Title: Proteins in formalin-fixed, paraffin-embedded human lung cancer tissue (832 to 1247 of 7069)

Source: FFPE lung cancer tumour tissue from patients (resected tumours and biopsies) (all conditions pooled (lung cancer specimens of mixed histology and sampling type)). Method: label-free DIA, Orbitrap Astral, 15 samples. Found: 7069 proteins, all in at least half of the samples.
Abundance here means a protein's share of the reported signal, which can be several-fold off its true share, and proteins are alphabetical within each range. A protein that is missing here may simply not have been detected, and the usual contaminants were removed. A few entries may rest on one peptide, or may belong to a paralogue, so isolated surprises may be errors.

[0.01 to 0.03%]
• A1BG Alpha-1B-glycoprotein [P04217]
• ABHD16A Phosphatidylserine lipase ABHD16A [O95870]
• ACADM Medium-chain specific acyl-CoA dehydrogenase, mitochondrial [P11310]
• ACAT1 Acetyl-CoA acetyltransferase, mitochondrial [P24752]
• ACLY ATP-citrate synthase [P53396]
• ACO1 Cytoplasmic aconitate hydratase [P21399]
• ADD3 Gamma-adducin [Q9UEY8]
• ADIRF Adipogenesis regulatory factor [Q15847]
• AGER Advanced glycosylation end product-specific receptor [Q15109]
• AGR3 Anterior gradient protein 3 [Q8TD06]
• AHCYL1 S-adenosylhomocysteine hydrolase-like protein 1 [O43865]
• AIFM1 Apoptosis-inducing factor 1, mitochondrial [O95831]
• AKR7A2 Aflatoxin B1 aldehyde reductase member 2 [O43488]
• ALDH16A1 Aldehyde dehydrogenase family 16 member A1 [Q8IZ83]
• ALDH5A1 Succinate-semialdehyde dehydrogenase, mitochondrial [P51649]
• ALDH6A1 Methylmalonate-semialdehyde/malonate-semialdehyde dehydrogenase [acylating], mitochondrial [Q02252]
• ANAPC5 Anaphase-promoting complex subunit 5 [Q9UJX4]
• ANK1 Ankyrin-1 [P16157]
• AP1B1 AP-1 complex subunit beta-1 [Q10567]
• AP1S2 AP-1 complex subunit sigma-2 [P56377]
• AP2A1 AP-2 complex subunit alpha-1 [O95782]
• AP2M1 AP-2 complex subunit mu [Q96CW1]
• APOC3 Apolipoprotein C-III [P02656]
• APOD Apolipoprotein D [P05090]
• APOH Beta-2-glycoprotein 1 [P02749]
• ARCN1 Coatomer subunit delta [P48444]
• ARL8B ADP-ribosylation factor-like protein 8B [Q9NVJ2]
• ARPC1B Actin-related protein 2/3 complex subunit 1B [O15143]
• ARSB Arylsulfatase B [P15848]
• ASCC1 Activating signal cointegrator 1 complex subunit 1 [Q8N9N2]
• ATIC Bifunctional purine biosynthesis protein ATIC [P31939]
• ATL3 Atlastin-3 [Q6DD88]
• ATP1B1 Sodium/potassium-transporting ATPase subunit beta-1 [P05026]
• ATP5MG ATP synthase F(0) complex subunit g, mitochondrial [O75964]
• ATP5MJ ATP synthase F(0) complex subunit j, mitochondrial [P56378]
• ATP5PB ATP synthase peripheral stalk subunit b, mitochondrial [P24539]
• ATP5PF ATP synthase peripheral stalk subunit F6, mitochondrial [P18859]
• ATP6V1G1 V-type proton ATPase subunit G 1 [O75348]
• BABAM1 BRISC and BRCA1-A complex member 1 [Q9NWV8]
• BCAT2 Branched-chain-amino-acid aminotransferase, mitochondrial [O15382]
• BCLAF1 Bcl-2-associated transcription factor 1 [Q9NYF8]
• BLVRA Biliverdin reductase A [P53004]
• BPGM Bisphosphoglycerate mutase [P07738]
• BPTF Nucleosome-remodeling factor subunit BPTF [Q12830]
• BRK1 Protein BRICK1 [Q8WUW1]
• BST2 Bone marrow stromal antigen 2 [Q10589]
• BTF3 Transcription factor BTF3 [P20290]
• BTK Tyrosine-protein kinase BTK [Q06187]
• C16orf89 UPF0764 protein C16orf89 [Q6UX73]
• C1QC Complement C1q subcomponent subunit C [P02747]
• C1S Complement C1s subcomponent [P09871]
• C9 Complement component C9 [P02748]
• CADM1 Cell adhesion molecule 1 [Q9BY67]
• CAND1 Cullin-associated NEDD8-dissociated protein 1 [Q86VP6]
• CAPS Calcyphosin [Q13938]
• CAPZA2 F-actin-capping protein subunit alpha-2 [P47755]
• CASP1 Caspase-1 [P29466]
• CD47 Leukocyte surface antigen CD47 [Q08722]
• CD48 CD48 antigen [P09326]
• CD55 Complement decay-accelerating factor [P08174]
• CD99L2 CD99 antigen-like protein 2 [Q8TCZ2]
• CDIPT CDP-diacylglycerol--inositol 3-phosphatidyltransferase [O14735]
• CDV3 Protein CDV3 homolog [Q9UKY7]
• CHMP2A Charged multivesicular body protein 2a [O43633]
• CHMP4B Charged multivesicular body protein 4b [Q9H444]
• CIRBP Cold-inducible RNA-binding protein [Q14011]
• CLIC5 Chloride intracellular channel protein 5 [Q9NZA1]
• COA3 Cytochrome c oxidase assembly factor 3 homolog, mitochondrial [Q9Y2R0]
• COL10A1 Collagen alpha-1(X) chain [Q03692]
• COL11A1 Collagen alpha-1(XI) chain [P12107]
• COL18A1 Collagen alpha-1(XVIII) chain [P39060]
• COL21A1 Collagen alpha-1(XXI) chain [Q96P44]
• COL2A1 Collagen alpha-1(II) chain [P02458]
• COL4A1 Collagen alpha-1(IV) chain [P02462]
• COL4A2 Collagen alpha-2(IV) chain [P08572]
• COPB1 Coatomer subunit beta [P53618]
• COPS4 COP9 signalosome complex subunit 4 [Q9BT78]
• COX6B1 Cytochrome c oxidase subunit 6B1 [P14854]
• CP Ceruloplasmin [P00450]
• CREB1 Cyclic AMP-responsive element-binding protein 1 [P16220]
• CRK Adapter molecule crk [P46108]
• CROCC Rootletin [Q5TZA2]
• CRYAB Alpha-crystallin B chain [P02511]
• CTBP1 C-terminal-binding protein 1 [Q13363]
• CTNND1 Catenin delta-1 [O60716]
• CTSA Lysosomal protective protein [P10619]
• CTSS Cathepsin S [P25774]
• CTTN Src substrate cortactin [Q14247]
• CXCL12 Stromal cell-derived factor 1 [P48061]
• CYB5B Cytochrome b5 type B [O43169]
• CYC1 Cytochrome c1, heme protein, mitochondrial [P08574]
• CYP27A1 Sterol 26-hydroxylase, mitochondrial [Q02318]
• CYRIB CYFIP-related Rac1 interactor B [Q9NUQ9]
• DAP Death-associated protein 1 [P51397]
• DARS1 Aspartate--tRNA ligase, cytoplasmic [P14868]
• DBNL Drebrin-like protein [Q9UJU6]
• DCTN1 Dynactin subunit 1 [Q14203]
• DCTN2 Dynactin subunit 2 [Q13561]
• DDAH1 N(G),N(G)-dimethylarginine dimethylaminohydrolase 1 [O94760]
• DDX1 ATP-dependent RNA helicase DDX1 [Q92499]
• DGLUCY D-glutamate cyclase, mitochondrial [Q7Z3D6]
• DHRS7 Dehydrogenase/reductase SDR family member 7 [Q9Y394]
• DHX16 Pre-mRNA-splicing factor ATP-dependent RNA helicase DHX16 [O60231]
• DIP2A Disco-interacting protein 2 homolog A [Q14689]
• DKK3 Dickkopf-related protein 3 [Q9UBP4]
• DLAT Dihydrolipoyllysine-residue acetyltransferase component of pyruvate dehydrogenase complex, mitochondrial [P10515]
• DNM2 Dynamin-2 [P50570]
• DNM3 Dynamin-3 [Q9UQ16]
• DPP4 Dipeptidyl peptidase 4 [P27487]
• DPP7 Dipeptidyl peptidase 2 [Q9UHL4]
• DYNC1I2 Cytoplasmic dynein 1 intermediate chain 2 [Q13409]
• DYNLL2 Dynein light chain 2, cytoplasmic [Q96FJ2]
• DYNLRB1 Dynein light chain roadblock-type 1 [Q9NP97]
• EFEMP1 EGF-containing fibulin-like extracellular matrix protein 1 [Q12805]
• EFHD2 EF-hand domain-containing protein D2 [Q96C19]
• EIF1AX Eukaryotic translation initiation factor 1A, X-chromosomal [P47813]
• EIF2S1 Eukaryotic translation initiation factor 2 subunit 1 [P05198]
• EIF2S2 Eukaryotic translation initiation factor 2 subunit 2 [P20042]
• EIF3B Eukaryotic translation initiation factor 3 subunit B [P55884]
• EIF3D Eukaryotic translation initiation factor 3 subunit D [O15371]
• EIF3F Eukaryotic translation initiation factor 3 subunit F [O00303]
• EIF3I Eukaryotic translation initiation factor 3 subunit I [Q13347]
• EIF3L Eukaryotic translation initiation factor 3 subunit L [Q9Y262]
• EIF4A2 Eukaryotic initiation factor 4A-II [Q14240]
• EIF4A3 Eukaryotic initiation factor 4A-III [P38919]
• EIF4G1 Eukaryotic translation initiation factor 4 gamma 1 [Q04637]
• ELMO2 Engulfment and cell motility protein 2 [Q96JJ3]
• ELOB Elongin-B [Q15370]
• EMD Emerin [P50402]
• EPB41L1 Band 4.1-like protein 1 [Q9H4G0]
• EPHX2 Bifunctional epoxide hydrolase 2 [P34913]
• EPPK1 Epiplakin [P58107]
• EPRS1 Bifunctional glutamate/proline--tRNA ligase [P07814]
• ERO1A ERO1-like protein alpha [Q96HE7]
• ESD S-formylglutathione hydrolase [P10768]
• ESYT1 Extended synaptotagmin-1 [Q9BSJ8]
• ETFA Electron transfer flavoprotein subunit alpha, mitochondrial [P13804]
• FABP4 Fatty acid-binding protein, adipocyte [P15090]
• FAM3C Protein FAM3C [Q92520]
• FAU Ubiquitin-like FUBI-ribosomal protein eS30 fusion protein [P62861]
• FBL rRNA 2'-O-methyltransferase fibrillarin [P22087]
• FBLN2 Fibulin-2 [P98095]
• FCGRT IgG receptor FcRn large subunit p51 [P55899]
• FGL2 Fibroleukin [Q14314]
• FKBP2 Peptidyl-prolyl cis-trans isomerase FKBP2 [P26885]
• FKBPL FK506-binding protein-like [Q9UIM3]
• FLOT2 Flotillin-2 [Q14254]
• FOXK1 Forkhead box protein K1 [P85037]
• FSCN1 Fascin [Q16658]
• FUCA1 Tissue alpha-L-fucosidase [P04066]
• FUT8 Alpha-(1,6)-fucosyltransferase [Q9BYC5]
• G3BP1 Ras GTPase-activating protein-binding protein 1 [Q13283]
• GAA Lysosomal alpha-glucosidase [P10253]
• GBP1 Guanylate-binding protein 1 [P32455]
• GET3 ATPase GET3 [O43681]
• GGT5 Glutathione hydrolase 5 proenzyme [P36269]
• GLG1 Golgi apparatus protein 1 [Q92896]
• GLOD4 Glyoxalase domain-containing protein 4 [Q9HC38]
• GMFB Glia maturation factor beta [P60983]
• GMPPB Mannose-1-phosphate guanylyltransferase catalytic subunit beta [Q9Y5P6]
• GNA11 Guanine nucleotide-binding protein subunit alpha-11 [P29992]
• GNAS complex locus
• GOLM1 Golgi membrane protein 1 [Q8NBJ4]
• GORASP2 Golgi reassembly-stacking protein 2 [Q9H8Y8]
• GPD2 Glycerol-3-phosphate dehydrogenase, mitochondrial [P43304]
• GRB2 Growth factor receptor-bound protein 2 [P62993]
• GSS Glutathione synthetase [P48637]
• GSTA1 Glutathione S-transferase A1 [P08263]
• GSTK1 Glutathione S-transferase kappa 1 [Q9Y2Q3]
• GUSB Beta-glucuronidase [P08236]
• H1-3 Histone H1.3 [P16402]
• HCLS1 Hematopoietic lineage cell-specific protein [P14317]
• HDLBP Vigilin [Q00341]
• HEXB Beta-hexosaminidase subunit beta [P07686]
• HINT3 Adenosine 5'-monophosphoramidase HINT3 [Q9NQE9]
• HLA-DPA1 HLA class II histocompatibility antigen, DP alpha 1 chain [P20036]
• HLA-DPB1 HLA class II histocompatibility antigen, DP beta 1 chain [P04440]
• HMGB3 High mobility group protein B3 [O15347]
• HMGCL Hydroxymethylglutaryl-CoA lyase, mitochondrial [P35914]
• HSD17B12 Very-long-chain 3-oxoacyl-CoA reductase [Q53GQ0]
• HSF1 Heat shock factor protein 1 [Q00613]
• IARS1 Isoleucine--tRNA ligase, cytoplasmic [P41252]
• IARS2 Isoleucine--tRNA ligase, mitochondrial [Q9NSE4]
• IGHV3-7 Immunoglobulin heavy variable 3-7 [P01780]
• IGKV2D-29 Immunoglobulin kappa variable 2D-29 [A0A075B6S2]
• IGKV3D-20 Immunoglobulin kappa variable 3D-20 [A0A0C4DH25]
• IGLV1-51 Immunoglobulin lambda variable 1-51 [P01701]
• IGLV3-10 Immunoglobulin lambda variable 3-10 [A0A075B6K4]
• IGLV8-61 Immunoglobulin lambda variable 8-61 [A0A075B6I0]
• ILK Scaffold protein ILK [Q13418]
• IRF2BP1 Interferon regulatory factor 2-binding protein 1 [Q8IU81]
• ITGA1 Integrin alpha-1 [P56199]
• ITGA2B Integrin alpha-IIb [P08514]
• ITGA3 Integrin alpha-3 [P26006]
• ITIH1 Inter-alpha-trypsin inhibitor heavy chain H1 [P19827]
• ITIH2 Inter-alpha-trypsin inhibitor heavy chain H2 [P19823]
• ITIH4 Inter-alpha-trypsin inhibitor heavy chain H4 [Q14624]
• IVD Isovaleryl-CoA dehydrogenase, mitochondrial [P26440]
• KANK2 KN motif and ankyrin repeat domain-containing protein 2 [Q63ZY3]
• KARS1 Lysine--tRNA ligase [Q15046]
• KCTD12 BTB/POZ domain-containing protein KCTD12 [Q96CX2]
• KNG1 Kininogen-1 [P01042]
• KPNB1 Importin subunit beta-1 [Q14974]
• LAMA5 Laminin subunit alpha-5 [O15230]
• LAMB2 Laminin subunit beta-2 [P55268]
• LANCL1 Glutathione S-transferase LANCL1 [O43813]
• LCP2 Lymphocyte cytosolic protein 2 [Q13094]
• LIX1L LIX1-like protein [Q8IVB5]
• LPP Lipoma-preferred partner [Q93052]
• LRPPRC Leucine-rich PPR motif-containing protein, mitochondrial [P42704]
• LRRC47 Leucine-rich repeat-containing protein 47 [Q8N1G4]
• LSP1 Lymphocyte-specific protein 1 [P33241]
• LYPLA1 Acyl-protein thioesterase 1 [O75608]
• LYPLA2 Acyl-protein thioesterase 2 [O95372]
• M6PR Cation-dependent mannose-6-phosphate receptor [P20645]
• MACROH2A2 Core histone macro-H2A.2 [Q9P0M6]
• MAP4 Microtubule-associated protein 4 [P27816]
• MARCKS Myristoylated alanine-rich C-kinase substrate [P29966]
• MCAM Cell surface glycoprotein MUC18 [P43121]
• MED18 Mediator of RNA polymerase II transcription subunit 18 [Q9BUE0]
• MED8 Mediator of RNA polymerase II transcription subunit 8 [Q96G25]
• MESD LRP chaperone MESD [Q14696]
• MFAP4 Microfibril-associated glycoprotein 4 [P55083]
• MFN2 Mitofusin-2 [O95140]
• MGST3 Glutathione S-transferase 3, mitochondrial [O14880]
• MLEC Malectin [Q14165]
• MON2 Protein MON2 homolog [Q7Z3U7]
• MPST 3-mercaptopyruvate sulfurtransferase [P25325]
• MRPL43 Large ribosomal subunit protein mL43 [Q8N983]
• MRPL58 Large ribosomal subunit protein mL62 [Q14197]
• MRPS26 Small ribosomal subunit protein mS26 [Q9BYN8]
• MTDH Protein LYRIC [Q86UE4]
• MUC1 Mucin-1 [P15941]
• MYDGF Myeloid-derived growth factor [Q969H8]
• MYH14 Myosin-14 [Q7Z406]
• MYO6 Unconventional myosin-VI [Q9UM54]
• MYOF Myoferlin [Q9NZM1]
• NAGK N-acetyl-D-glucosamine kinase [Q9UJ70]
• NAP1L1 Nucleosome assembly protein 1-like 1 [P55209]
• NAP1L4 Nucleosome assembly protein 1-like 4 [Q99733]
• NAPA Alpha-soluble NSF attachment protein [P54920]
• NARS1 Asparagine--tRNA ligase, cytoplasmic [O43776]
• NDRG3 Protein NDRG3 [Q9UGV2]
• NDUFB10 NADH dehydrogenase [ubiquinone] 1 beta subcomplex subunit 10 [O96000]
• NDUFC1 NADH dehydrogenase [ubiquinone] 1 subunit C1, mitochondrial [O43677]
• NFATC1 Nuclear factor of activated T-cells, cytoplasmic 1 [O95644]
• NIBAN2 Protein Niban 2 [Q96TA1]
• NID1 Nidogen-1 [P14543]
• NID2 Nidogen-2 [Q14112]
• NME1 Nucleoside diphosphate kinase A [P15531]
• NMT1 Glycylpeptide N-tetradecanoyltransferase 1 [P30419]
• NNT NAD(P) transhydrogenase, mitochondrial [Q13423]
• NOMO1 BOS complex subunit NOMO1 [Q15155]
• NOS3 Nitric oxide synthase 3 [P29474]
• NPEPPS Puromycin-sensitive aminopeptidase [P55786]
• NQO1 NAD(P)H dehydrogenase [quinone] 1 [P15559]
• NUCKS1 Nuclear ubiquitous casein and cyclin-dependent kinase substrate 1 [Q9H1E3]
• NUDCD1 NudC domain-containing protein 1 [Q96RS6]
• NUTF2 Nuclear transport factor 2 [P61970]
• ODAD1 Outer dynein arm-docking complex subunit 1 [Q96M63]
• OGDH 2-oxoglutarate dehydrogenase complex component E1 [Q02218]
• ORM1 Alpha-1-acid glycoprotein 1 [P02763]
• PAICS Bifunctional phosphoribosylaminoimidazole carboxylase/phosphoribosylaminoimidazole succinocarboxamide synthetase [P22234]
• PALLD Palladin [Q8WX93]
• PARP1 Poly [ADP-ribose] polymerase 1 [P09874]
• PARVA Alpha-parvin [Q9NVD7]
• PCBD1 Pterin-4-alpha-carbinolamine dehydratase [P61457]
• PCK2 Phosphoenolpyruvate carboxykinase [GTP], mitochondrial [Q16822]
• PCMT1 Protein-L-isoaspartate(D-aspartate) O-methyltransferase [P22061]
• PDAP1 28 kDa heat- and acid-stable phosphoprotein [Q13442]
• PDCD6 Programmed cell death protein 6 [O75340]
• PDCD6IP Programmed cell death 6-interacting protein [Q8WUM4]
• PDE4DIP Myomegalin [Q5VU43]
• PDK2 [Pyruvate dehydrogenase (acetyl-transferring)] kinase isozyme 2, mitochondrial [Q15119]
• PDLIM2 PDZ and LIM domain protein 2 [Q96JY6]
• PDXK Pyridoxal kinase [O00764]
• PFKL ATP-dependent 6-phosphofructokinase, liver type [P17858]
• PGM1 Phosphoglucomutase-1 [P36871]
• PGRMC2 Membrane-associated progesterone receptor component 2 [O15173]
• PHYKPL 5-phosphohydroxy-L-lysine phospho-lyase [Q8IUZ5]
• PICALM Phosphatidylinositol-binding clathrin assembly protein [Q13492]
• PIK3IP1 Phosphoinositide-3-kinase-interacting protein 1 [Q96FE7]
• PLD2 Phospholipase D2 [O14939]
• PLD3 5'-3' exonuclease PLD3 [Q8IV08]
• PMM2 Phosphomannomutase 2 [O15305]
• PPIL2 RING-type E3 ubiquitin-protein ligase PPIL2 [Q13356]
• PPM1F Protein phosphatase 1F [P49593]
• PPP1CA Serine/threonine-protein phosphatase PP1-alpha catalytic subunit [P62136]
• PPP2R5E Serine/threonine-protein phosphatase 2A 56 kDa regulatory subunit epsilon isoform [Q16537]
• PPT1 Palmitoyl-protein thioesterase 1 [P50897]
• PRG4 Proteoglycan 4 [Q92954]
• PRKACA cAMP-dependent protein kinase catalytic subunit alpha [P17612]
• PRKDC DNA-dependent protein kinase catalytic subunit [P78527]
• PRMT1 Protein arginine N-methyltransferase 1 [Q99873]
• PRPF8 Pre-mRNA-processing-splicing factor 8 [Q6P2Q9]
• PRPH Peripherin [P41219]
• PRPS1 Ribose-phosphate pyrophosphokinase 1 [P60891]
• PSMB10 Proteasome subunit beta type-10 [P40306]
• PSMB2 Proteasome subunit beta type-2 [P49721]
• PSMB3 Proteasome subunit beta type-3 [P49720]
• PSMB6 Proteasome subunit beta type-6 [P28072]
• PSMB7 Proteasome subunit beta type-7 [Q99436]
• PSMB9 Proteasome subunit beta type-9 [P28065]
• PSMC1 26S proteasome regulatory subunit 4 [P62191]
• PSMC6 26S proteasome regulatory subunit 10B [P62333]
• PSMD1 26S proteasome non-ATPase regulatory subunit 1 [Q99460]
• PSMD10 26S proteasome non-ATPase regulatory subunit 10 [O75832]
• PSMD11 26S proteasome non-ATPase regulatory subunit 11 [O00231]
• PSMD13 26S proteasome non-ATPase regulatory subunit 13 [Q9UNM6]
• PSMD14 26S proteasome non-ATPase regulatory subunit 14 [O00487]
• PSMD6 26S proteasome non-ATPase regulatory subunit 6 [Q15008]
• PTGES2 Prostaglandin E synthase 2 [Q9H7Z7]
• PURA Transcriptional activator protein Pur-alpha [Q00577]
• PYGL Glycogen phosphorylase, liver form [P06737]
• QARS1 Glutamine--tRNA ligase [P47897]
• RAB27A Ras-related protein Rab-27A [P51159]
• RAB2A Ras-related protein Rab-2A [P61019]
• RABGAP1 Rab GTPase-activating protein 1 [Q9Y3P9]
• RAD23A UV excision repair protein RAD23 homolog A [P54725]
• RALB Ras-related protein Ral-B [P11234]
• RAP2B Ras-related protein Rap-2b [P61225]
• RBM8A RNA-binding protein 8A [Q9Y5S9]
• RCN1 Reticulocalbin-1 [Q15293]
• RMDN2 Regulator of microtubule dynamics protein 2 [Q96LZ7]
• RNASE3 Eosinophil cationic protein [P12724]
• RO60 RNA-binding protein RO60 [P10155]
• RPL36AL Ribosomal protein eL42-like [Q969Q0]
• RPS27L Ribosomal protein eS27-like [Q71UM5]
• RTCA RNA 3'-terminal phosphate cyclase [O00442]
• RTCB RNA-splicing ligase RtcB homolog [Q9Y3I0]
• RTRAF RNA transcription, translation and transport factor protein [Q9Y224]
• RUVBL1 RuvB-like 1 [Q9Y265]
• RUVBL2 RuvB-like 2 [Q9Y230]
• S100A12 Protein S100-A12 [P80511]
• S100A16 Protein S100-A16 [Q96FQ6]
• S100B Protein S100-B [P04271]
• SAE1 SUMO-activating enzyme subunit 1 [Q9UBE0]
• SAP18 Histone deacetylase complex subunit SAP18 [O00422]
• SCP2 Sterol carrier protein 2 [P22307]
• SCPEP1 Retinoid-inducible serine carboxypeptidase [Q9HB40]
• SDHB Succinate dehydrogenase [ubiquinone] iron-sulfur subunit, mitochondrial [P21912]
• SEC13 Protein SEC13 homolog [P55735]
• SEC61A1 Protein transport protein Sec61 subunit alpha isoform 1 [P61619]
• SEC61B Protein transport protein Sec61 subunit beta [P60468]
• SEMA4C Semaphorin-4C [Q9C0C4]
• SERPINB6 Serpin B6 [P35237]
• SERPINF2 Alpha-2-antiplasmin [P08697]
• SERPING1 Plasma protease C1 inhibitor [P05155]
• SF3B3 Splicing factor 3B subunit 3 [Q15393]
• SGSH N-sulphoglucosamine sulphohydrolase [P51688]
• SH3BGRL Adapter SH3BGRL [O75368]
• SIKE1 Suppressor of IKBKE 1 [Q9BRV8]
• SKP1 S-phase kinase-associated protein 1 [P63208]
• SLC25A1 Tricarboxylate transport protein, mitochondrial [P53007]
• SLC25A13 Electrogenic aspartate/glutamate antiporter SLC25A13, mitochondrial [Q9UJS0]
• SLC2A1 Solute carrier family 2, facilitated glucose transporter member 1 [P11166]
• SLC9A3R2 SLC9A3 regulator 2
• SNRNP70 U1 small nuclear ribonucleoprotein 70 kDa [P08621]
• SNRPD1 Small nuclear ribonucleoprotein Sm D1 [P62314]
• SNU13 NHP2-like protein 1 [P55769]
• SNX2 Sorting nexin-2 [O60749]
• SNX6 Sorting nexin-6 [Q9UNH7]
• SPCS3 Signal peptidase complex subunit 3 [P61009]
• SPTA1 Spectrin alpha chain, erythrocytic 1 [P02549]
• SPTB Spectrin beta chain, erythrocytic [P11277]
• SRP9 Signal recognition particle 9 kDa protein [P49458]
• SSR1 Translocon-associated protein subunit alpha [P43307]
• STX3 Syntaxin-3 [Q13277]
• STX7 Syntaxin-7 [O15400]
• SUCLG1 Succinate--CoA ligase [ADP/GDP-forming] subunit alpha, mitochondrial [P53597]
• SUCLG2 Succinate--CoA ligase [GDP-forming] subunit beta, mitochondrial [Q96I99]
• SUGT1 Protein SGT1 homolog [Q9Y2Z0]
• SULT2B1 Sulfotransferase 2B1 [O00204]
• SUN1 SUN domain-containing protein 1 [O94901]
• SUPT16H FACT complex subunit SPT16 [Q9Y5B9]
• SYK Tyrosine-protein kinase SYK [P43405]
• SYPL1 Synaptophysin-like protein 1 [Q16563]
• TAPBP Tapasin [O15533]
• TARBP1 tRNA (guanosine(18)-2'-O)-methyltransferase TARBP1 [Q13395]
• TCHH Trichohyalin [Q07283]
• TES Testin [Q9UGI8]
• TFAM Transcription factor A, mitochondrial [Q00059]
• TIMM13 Mitochondrial import inner membrane translocase subunit Tim13 [Q9Y5L4]
• TIMM8B Mitochondrial import inner membrane translocase subunit Tim8 B [Q9Y5J9]
• TJP1 Tight junction protein 1 [Q07157]
• TMED4 Transmembrane emp24 domain-containing protein 4 [Q7Z7H5]
• TMEM119 Transmembrane protein 119 [Q4V9L6]
• TMEM160 Transmembrane protein 160 [Q9NX00]
• TMX1 Thioredoxin-related transmembrane protein 1 [Q9H3N1]
• TPD52 Tumor protein D52 [P55327]
• TPD52L2 Tumor protein D54 [O43399]
• TPPP3 Tubulin polymerization-promoting protein family member 3 [Q9BW30]
• TRA2B Transformer-2 protein homolog beta [P62995]
• TSSC4 U5 small nuclear ribonucleoprotein TSSC4 [Q9Y5U2]
• TSTD1 Thiosulfate:glutathione sulfurtransferase [Q8NFU3]
• TTC5 Tetratricopeptide repeat protein 5 [Q8N0Z6]
• TXNRD1 Thioredoxin reductase 1, cytoplasmic [Q16881]
• U2AF2 Splicing factor U2AF 65 kDa subunit [P26368]
• UBE2D2 Ubiquitin-conjugating enzyme E2 D2 [P62837]
• UBE2L3 Ubiquitin-conjugating enzyme E2 L3 [P68036]
• UFC1 Ubiquitin-fold modifier-conjugating enzyme 1 [Q9Y3C8]
• UGDH UDP-glucose 6-dehydrogenase [O60701]
• UGP2 UTP--glucose-1-phosphate uridylyltransferase [Q16851]
• USO1 General vesicular transport factor p115 [O60763]
• USP14 Ubiquitin carboxyl-terminal hydrolase 14 [P54578]
• UXS1 UDP-glucuronic acid decarboxylase 1 [Q8NBZ7]
• VAPB Vesicle-associated membrane protein-associated protein B/C [O95292]
• VARS1 Valine--tRNA ligase [P26640]
• VPS29 Vacuolar protein sorting-associated protein 29 [Q9UBQ0]
• VTA1 Vacuolar protein sorting-associated protein VTA1 homolog [Q9NP79]
• WDR20 WD repeat-containing protein 20 [Q8TBZ3]
• YBX3 Y-box-binding protein 3 [P16989]
• YES1 Tyrosine-protein kinase Yes [P07947]
• ZFP36L1 mRNA decay activator protein ZFP36L1 [Q07352]
• ZFR Zinc finger RNA-binding protein [Q96KR1]
• ZNF326 DBIRD complex subunit ZNF326 [Q5BKZ1]